Homo sapiens HMGB1 – High mobility group protein B1 (entries 1 to 269 of 1076)

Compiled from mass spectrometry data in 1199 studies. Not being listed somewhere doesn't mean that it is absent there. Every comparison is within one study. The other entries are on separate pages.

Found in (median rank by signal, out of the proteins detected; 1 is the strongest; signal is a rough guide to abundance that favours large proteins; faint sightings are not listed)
  patient-derived glioblastoma cells: rank 4 of 4100 (1 study)
  neurons: rank 5 of 5800 (1 study)
  double-positive cells: rank 6 of 5800 (1 study)
  SK-N-BE(2) cells: rank 7 of 7600 (1 study)
  Ishikawa cells: rank 7 of 6800 (1 study)
  telencephalic organoids: rank 9 of 5900 (1 study)
  LNCaP AI cells: rank 19 of 6700 (1 study)
  SEM cells: rank 23 of 8100 (1 study)
  CD4+CCR6+ T cells: rank 20 of 5000 (1 study)
  peripheral blood leukocytes: rank 20 of 4100 (1 study)
  pelvis bone marrow: rank 30 of 5500 (1 study)
  B cells: rank 28 of 4400 (2 studies, 8 to 48)
  brain organoids (Homo sapiens with Oropouche virus): rank 32 of 5200 (1 study)
  EBC-1 cells: rank 40 of 7100 (1 study)
  stem cell-derived islets: rank 34 of 4700 (1 study)
  LS180 cells: rank 52 of 11000 (1 study)
  WaGa cells (Homo sapiens with Merkel cell polyomavirus): rank 32 of 4000 (1 study)
  kidney organoids: rank 31 of 3500 (1 study)
  HMy2.C1R cells: rank 48 of 7700 (1 study)
  leukemic stem/progenitor cells: rank 49 of 7800 (1 study)
  HT-29 cells: rank 50 of 7500 (5 studies, 42 to 330)
  LP-1 cells: rank 54 of 8100 (1 study)
  pelvis: rank 45 of 5400 (1 study)
  OPM-2 cells: rank 55 of 8100 (1 study)
  AMO-1 cells: rank 45 of 5300 (1 study)
  vertebra bone marrow: rank 46 of 5400 (1 study)
  HaCaT cells (Homo sapiens with Human alphaherpesvirus 1): rank 49 of 5800 (1 study)
  skull bone marrow: rank 44 of 4300 (1 study)
  Merkel cell carcinoma xenograft tumor (Homo sapiens with Mus musculus): rank 69 of 11000 (1 study)
  NLF cells: rank 40 of 3600 (1 study)
  BE(2)-C cells: rank 50 of 5400 (2 studies, 29 to 71)
  SW480 and SW620 cells: rank 41 of 3700 (1 study)
  Huh7 cells (Homo sapiens with SARS coronavirus): rank 55 of 6500 (1 study)
  hESC-derived organoids: rank 59 of 7200 (1 study)
  H460 cells: rank 48 of 4800 (2 studies, 48 to 49)
  low-grade serous ovarian carcinoma cell lines: rank 52 of 5500 (1 study)
  SW48 cells: rank 41 of 3400 (1 study)
  SK-MEL-239 cells: rank 49 of 4700 (1 study)
  intermediate monocytes: rank 46 of 4100 (1 study)
  lymphoma cell lines: rank 71 of 9100 (1 study)
  mobilized peripheral blood CD34+ cells: rank 68 of 8300 (1 study)
  NBL-S cells: rank 47 of 3900 (1 study)
  293T cells (Homo sapiens with Severe acute respiratory syndrome coronavirus 2): rank 67 of 7600 (1 study)
  naive B cells: rank 33 of 1800 (1 study)
  LS174T cells: rank 54 of 4700 (2 studies, 51 to 56)
  ACH-3P cells: rank 40 of 2600 (1 study)
  iPSC-derived astrocytes (Homo sapiens with JC polyomavirus): rank 70 of 7600 (1 study)
  bone marrow: rank 51 of 3800 (2 studies, 44 to 58)
  DLD-1 cells: rank 63 of 5200 (6 studies, 42 to 130)
  NALM-6 cells: rank 80 of 8100 (1 study)
  SQ20B cells: rank 51 of 3200 (1 study)
  prostate cancer organoids: rank 76 of 7100 (1 study)
  ventricular zone: rank 46 of 2600 (1 study)
  brainstem organoids: rank 50 of 3000 (1 study)
  Huh7 xenograft tumor (Homo sapiens with Mus musculus): rank 61 of 4400 (1 study)
  CD8+ T cells: rank 45 of 2400 (4 studies, 40 to 540)
  iPSC-derived neurons: rank 79 of 6900 (3 studies, 45 to 180)
  metastatic pancreatic ductal adenocarcinoma tumor: rank 80 of 7000 (1 study)
  MKL-1 cells (Homo sapiens with Merkel cell polyomavirus): rank 60 of 3900 (1 study)
  LGG275 astrocytoma cells: rank 70 of 5300 (1 study)
  Flp-In T-REx 293 cells: rank 88 of 8300 (1 study)
  A375R cells: rank 73 of 5600 (1 study)
  RPTEC/TERT1 cells: rank 62 of 4000 (1 study)
  293T cells: rank 72 of 5400 (2 studies, 71 to 73)
  PNT1A cells: rank 72 of 5300 (1 study)
  CD4+ T cells: rank 52 of 2700 (5 studies, 41 to 1400)
  bone marrow plasma cells: rank 63 of 3900 (1 study)
  MKN45 cells: rank 50 of 2400 (1 study)
  PANC-1 and stellate cell co-culture: rank 48 of 2200 (1 study)
  cortical plate: rank 52 of 2600 (1 study)
  1321N1 cells: rank 110 of 11000 (1 study)
  cerebral organoids: rank 88 of 6800 (5 studies, 82 to 1600)
  head and neck squamous cell carcinoma tumor: rank 100 of 9200 (1 study)
  Jurkat cells: rank 87 of 6500 (11 studies, middle half 54 to 130)
  SW1463 cells: rank 100 of 8600 (1 study)
  iPSC-derived cardiomyocyte differentiation culture: rank 74 of 4400 (1 study)
  HFE145 cells: rank 55 of 2400 (1 study)
  spleen: rank 67 of 3200 (1 study)
  AC16 cells (Homo sapiens with Severe acute respiratory syndrome coronavirus 2): rank 78 of 4400 (1 study)
  inner foreskin: rank 29 of 580 (1 study)
  Huh7 cells (Homo sapiens with MERS coronavirus): rank 100 of 6900 (1 study)
  MKN cells: rank 58 of 2200 (1 study)
  HBEC3-KT cells: rank 84 of 4600 (1 study)
  ovarian tumor: rank 110 of 7700 (2 studies, 83 to 140)
  HFE cells: rank 51 of 1700 (1 study)
  SW620 cells: rank 92 of 5000 (6 studies, 43 to 280)
  myotubes: rank 76 of 3500 (2 studies, 59 to 94)
  Capan-2 cells: rank 79 of 3700 (2 studies, 59 to 99)
  MCF-7 cells: rank 89 of 4600 (25 studies, middle half 45 to 210)
  iPSC-derived neural cells: rank 120 of 8300 (1 study)
  LX-2 cells: rank 120 of 7300 (2 studies, 73 to 160)
  outer foreskin: rank 34 of 600 (1 study)
  Ramos cells: rank 93 of 4500 (3 studies, 10 to 100)
  vertebra: rank 100 of 5700 (1 study)
  patient-derived tumoroids: rank 110 of 6600 (1 study)
  BeWo b30 cells: rank 92 of 4000 (1 study)
  T cells: rank 92 of 4000 (5 studies, 27 to 1100)
  neural stem cell spheroids: rank 75 of 2600 (1 study)
  diffuse intrinsic pontine glioma cells: rank 75 of 2600 (1 study)
  U1 cells (Homo sapiens with Human immunodeficiency virus 1): rank 120 of 6400 (1 study)
  D283 Med cells: rank 140 of 9600 (1 study)
  WM989-A6-G3 cells: rank 25 of 280 (1 study)
  3D bone model: rank 86 of 3300 (1 study)
  22Rv1 cells: rank 110 of 5100 (9 studies, middle half 63 to 180)
  VCaP cells: rank 130 of 7100 (1 study)
  medulloblastoma: rank 140 of 7700 (2 studies, 110 to 160)
  AML cells: rank 120 of 5700 (3 studies, 85 to 230)
  iPSC-derived podocytes: rank 90 of 3400 (1 study)
  HAP1 cells: rank 130 of 7200 (8 studies, middle half 54 to 440)
  OCI cells: rank 83 of 2900 (1 study)
  H1688 cells: rank 73 of 2200 (1 study)
  myoblasts: rank 70 of 2000 (1 study)
  lentoid bodies: rank 150 of 8700 (1 study)
  OVCAR-8 cells: rank 100 of 4100 (2 studies, 92 to 120)
  C-28/I2 cells: rank 100 of 3800 (1 study)
  ascending colon: rank 77 of 2300 (1 study)
  HPAC cells: rank 110 of 4300 (2 studies, 94 to 120)
  MEG-01 cells: rank 140 of 7300 (2 studies, 120 to 160)
  MV4-11 cells: rank 140 of 7000 (4 studies, 4 to 250)
  BxPC-3 cells: rank 88 of 2800 (4 studies, 80 to 170)
  U937 cells: rank 120 of 5400 (4 studies, 110 to 680)
  HEK293T cells: rank 120 of 5600 (34 studies, middle half 96 to 390)
  skin tumor: rank 98 of 3500 (2 studies, 96 to 100)
  JSQ-3 cells: rank 95 of 3300 (1 study)
  A375 cells: rank 130 of 6000 (9 studies, middle half 120 to 310)
  Caco-2 cells: rank 110 of 4500 (5 studies, 65 to 380)
  trophectoderm-like cells: rank 160 of 8600 (1 study)
  H1975 cells: rank 92 of 3000 (1 study)
  BT-20 cells: rank 150 of 8100 (1 study)
  NUGC cells: rank 80 of 2200 (1 study)
  NCM460 cells: rank 63 of 1300 (1 study)
  OECM-1 cells: rank 140 of 6700 (1 study)
  colorectal cancer organoids: rank 120 of 4600 (4 studies, 45 to 790)
  T24 cells: rank 120 of 4400 (4 studies, 17 to 600)
  Caco-2 cells (Homo sapiens with Severe acute respiratory syndrome coronavirus 2): rank 130 of 5200 (3 studies, 120 to 420)
  HCT116 cells: rank 140 of 6000 (19 studies, middle half 100 to 210)
  SCC61 cells: rank 100 of 3300 (1 study)
  medulloblastoma tumor: rank 160 of 8300 (1 study)
  PANC-1 cells: rank 140 of 5600 (8 studies, middle half 110 to 230)
  SUIT-2 cells: rank 92 of 2500 (1 study)
  OE19 cells: rank 100 of 3200 (1 study)
  MOLM-13 cells: rank 140 of 5800 (2 studies, 120 to 170)
  OCI-Ly1 cells: rank 160 of 7900 (1 study)
  PSN1 cells: rank 180 of 8900 (1 study)
  HEK293T cells (Homo sapiens with Human immunodeficiency virus 2): rank 53 of 820 (1 study)
  Huh7 cells: rank 150 of 6900 (13 studies, middle half 94 to 340)
  glioblastoma tumor: rank 110 of 3100 (1 study)
  LNCaP-abl cells: rank 82 of 1900 (1 study)
  T-REx-293 cells: rank 160 of 7100 (2 studies, 130 to 190)
  THP-1 cells: rank 140 of 5400 (12 studies, middle half 93 to 340)
  embryonic stem cells: rank 160 of 6200 (2 studies, 130 to 180)
  SCC-25 cells: rank 110 of 3300 (1 study)
  NCI-H2030 cells: rank 160 of 6200 (1 study)
  THP-1 cells (Homo sapiens with Mycobacterium marinum): rank 110 of 3100 (1 study)
  RPMI-8226 cells: rank 140 of 4500 (2 studies, 98 to 180)
  neuroblastoma cells: rank 58 of 800 (1 study)
  EGI-1 cells: rank 160 of 5800 (1 study)
  OMM2.3 cells: rank 120 of 3300 (1 study)
  KM12 cells: rank 170 of 6700 (1 study)
  OV81.2 cells: rank 180 of 7200 (1 study)
  U2OS cells: rank 170 of 6600 (11 studies, middle half 110 to 500)
  SH-SY5Y cells: rank 180 of 7300 (12 studies, middle half 45 to 520)
  HPAF-II cells: rank 130 of 3800 (2 studies, 110 to 150)
  glioma stem cells: rank 180 of 7000 (3 studies, 27 to 240)
  Panc 10.05 cells: rank 160 of 5500 (1 study)
  low-density neutrophils: rank 120 of 3200 (1 study)
  neural retina: rank 61 of 810 (1 study)
  skin organoid epidermis: rank 180 of 7100 (1 study)
  colorectal tumor: rank 190 of 8000 (2 studies, 190 to 200)
  NUGC-4 cells: rank 100 of 2300 (1 study)
  acute myeloid leukemia cells: rank 140 of 4300 (1 study)
  cultured cancer cells: rank 200 of 8300 (1 study)
  pericytes (Homo sapiens with Severe acute respiratory syndrome coronavirus 2): rank 180 of 6500 (1 study)
  brain endothelial cells: rank 200 of 8500 (1 study)
  NCI-H660 cells: rank 220 of 9500 (1 study)
  SK-MEL-28 cells: rank 190 of 7000 (2 studies, 180 to 200)
  Huh7 cells (Homo sapiens with Severe acute respiratory syndrome coronavirus 2): rank 200 of 7600 (1 study)
  lung tumor: rank 180 of 6600 (3 studies, 64 to 300)
  HEK293 cells: rank 160 of 5100 (30 studies, middle half 120 to 360)
  SW480 cells: rank 190 of 6700 (6 studies, 33 to 540)
  HEK293T cells (Homo sapiens with Human immunodeficiency virus 1): rank 65 of 800 (1 study)
  aortic endothelial cells: rank 220 of 8600 (1 study)
  NCI-H1650 cells: rank 140 of 3300 (1 study)
  MCF7 and T47D cells: rank 200 of 7400 (1 study)
  A549 cells (Homo sapiens with Influenza A virus): rank 200 of 7100 (4 studies, 140 to 740)
  A549 cells (Homo sapiens with Severe acute respiratory syndrome coronavirus 2): rank 170 of 5200 (2 studies, 140 to 200)
  LPS141 cells: rank 200 of 6600 (1 study)
  WM-266-4 cells: rank 120 of 2500 (1 study)
  stem cell-derived cardiomyocyte aggregates: rank 150 of 4000 (1 study)
  monocyte-derived mature dendritic cells (Homo sapiens with Human alphaherpesvirus 1): rank 150 of 3900 (1 study)
  monocyte-derived mature dendritic cells (Homo sapiens with Human alphaherpesvirus 2): rank 150 of 3900 (1 study)
  MDA-MB-468 cells: rank 190 of 6200 (4 studies, 42 to 1200)
  monocyte-derived mature dendritic cells: rank 150 of 3900 (1 study)
  AsPC-1 cells: rank 160 of 4000 (3 studies, 130 to 180)
  CFPAC-1 cells: rank 120 of 2300 (1 study)
  KM12SM cells: rank 200 of 6700 (1 study)
  induced pluripotent stem cells: rank 200 of 6800 (16 studies, middle half 88 to 360)
  mature monocyte-derived dendritic cells (Homo sapiens with human herpesvirus 1): rank 150 of 3800 (1 study)
  luminal progenitor cells: rank 190 of 5800 (1 study)
  air-liquid interface bronchial epithelial cultures (Homo sapiens with Rhinovirus C): rank 110 of 1900 (1 study)
  BT-549 cells: rank 190 of 5900 (4 studies, 58 to 430)
  monocytes: rank 130 of 2600 (2 studies, 120 to 140)
  MFM223 and MDA-MB-231 cells: rank 210 of 6900 (1 study)
  HK-2 cells: rank 170 of 4600 (2 studies, 140 to 210)
  A549 cells (Homo sapiens with Simian adenovirus Y25 with Severe acute respiratory syndrome coronavirus 2): rank 200 of 6400 (1 study)
  RD cells (Homo sapiens with Enterovirus A71): rank 130 of 2600 (1 study)
  HaCaT cells: rank 110 of 1900 (7 studies, 51 to 210)
  midbrain organoids: rank 170 of 4400 (2 studies, 110 to 230)
  NT2 cells: rank 200 of 6100 (2 studies)
  ChiPS4 cells: rank 160 of 3900 (1 study)
  ovary: rank 160 of 3600 (2 studies, 140 to 180)
  endothelial colony forming cells: rank 240 of 8300 (1 study)
  Huh7 cells (Homo sapiens with Zika virus): rank 110 of 1800 (1 study)
  DKFZ-BT40 cells: rank 200 of 5600 (1 study)
  H1944 cells: rank 140 of 2700 (1 study)
  BPH1 cells: rank 100 of 1600 (1 study)
  cancer cell lines: rank 220 of 6600 (1 study)
  mature monocyte-derived dendritic cells (Homo sapiens with human herpesvirus 2): rank 160 of 3800 (1 study)
  glioblastoma stem cells: rank 160 of 3400 (1 study)
  KM12C cells: rank 220 of 6800 (1 study)
  HL-60 cells: rank 120 of 2000 (3 studies, 25 to 200)
  fibroblasts (Homo sapiens with Murine respirovirus): rank 230 of 7300 (1 study)
  kidney endothelial cells: rank 250 of 8500 (1 study)
  QBI-293 cells: rank 230 of 7000 (1 study)
  menstrual blood-derived mesenchymal stem cells: rank 98 of 1300 (1 study)
  mature monocyte-derived dendritic cells: rank 170 of 3800 (1 study)
  MM.1S cells: rank 200 of 5400 (3 studies, 200 to 330)
  ovarian clear cell carcinoma cells: rank 220 of 6100 (1 study)
  iPSC-derived midbrain progenitor cells: rank 230 of 6700 (1 study)
  KBM-7 cells: rank 240 of 7500 (1 study)
  HEK293A cells: rank 190 of 4400 (1 study)
  3D intestinal model (Homo sapiens with Entamoeba histolytica): rank 99 of 1200 (1 study)
  endometrium: rank 180 of 4000 (1 study)
  RCC4 cells: rank 230 of 6300 (1 study)
  podocytes: rank 140 of 2400 (1 study)
  liver endothelial cells: rank 260 of 8400 (1 study)
  HGEK-16 gingival keratinocytes: rank 160 of 3100 (1 study)
  SNU-C5 cells (Homo sapiens with Escherichia coli): rank 280 of 9100 (1 study)
  Ewing sarcoma xenograft tumors (Homo sapiens with Mus musculus): rank 220 of 5600 (1 study)
  lung endothelial cells: rank 270 of 8500 (1 study)
  SCaBER cells: rank 220 of 5400 (1 study)
  iPSC-derived neuronal cells: rank 260 of 7600 (1 study)
  MDA-MB-231 cells: rank 200 of 4600 (30 studies, middle half 150 to 310)
  placental villi (Homo sapiens with Zika virus): rank 170 of 3200 (1 study)
  OE33 cells: rank 200 of 4600 (2 studies, 150 to 250)
  pericytes (Homo sapiens with Human immunodeficiency virus 1 with Severe acute respiratory syndrome coronavirus 2): rank 240 of 6500 (1 study)
  iPSC-derived neural stem cells (Homo sapiens with Zika virus): rank 120 of 1500 (1 study)
  IGROV1 cells: rank 220 of 5200 (1 study)
  iPSC-derived cardiomyocytes: rank 210 of 4700 (6 studies, 67 to 450)
  Ewing sarcoma cells: rank 260 of 7300 (1 study)
  HFFF-TERT fibroblasts (Homo sapiens with Human betaherpesvirus 5): rank 250 of 7000 (2 studies, 130 to 380)
  LUHMES cells: rank 210 of 4700 (2 studies, 190 to 230)
  alveolar type 2 epithelial cells: rank 160 of 2600 (1 study)
  prostate cancer cells: rank 280 of 8400 (2 studies, 69 to 490)
  A549 cells (Homo sapiens with Influenza B virus): rank 220 of 5300 (1 study)
  umbilical vein endothelial cells: rank 230 of 5600 (4 studies, 56 to 530)
  PL45 cells: rank 150 of 2500 (1 study)
  MRC-5 cells (Homo sapiens with Simian adenovirus Y25 with Severe acute respiratory syndrome coronavirus 2): rank 240 of 5900 (1 study)
  neutrophils: rank 170 of 2800 (4 studies, 85 to 340)
  colon organoids: rank 230 of 5400 (2 studies, 130 to 320)
  blood neutrophils: rank 190 of 3800 (9 studies, middle half 120 to 290)
  pancreatic cancer cell lines: rank 180 of 3500 (1 study)
  retina: rank 200 of 4100 (2 studies, 190 to 200)
  liver sinusoidal endothelial cells: rank 260 of 6800 (1 study)
  oral squamous cell carcinoma: rank 210 of 4600 (1 study)
  3D intestinal model: rank 100 of 1100 (1 study)
  iPSC-derived cardioids: rank 210 of 4600 (1 study)
  HPNE cells: rank 220 of 4900 (1 study)
  iPSC-derived cortical neurons: rank 230 of 5500 (2 studies, 91 to 380)